## tpiA (Triosephosphate isomerase), Flavobacterium johnsoniae [A5FE44]

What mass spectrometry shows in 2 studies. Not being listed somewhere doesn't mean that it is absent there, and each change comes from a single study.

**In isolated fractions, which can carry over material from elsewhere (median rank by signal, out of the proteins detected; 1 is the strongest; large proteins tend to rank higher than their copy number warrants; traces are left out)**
  cultured cells, soluble fraction: rank 210 of 2400 (1 study)
  cultured cells, culture medium: rank 160 of 1200 (1 study)
  cultured cells, membranes: rank 380 of 1600 (1 study)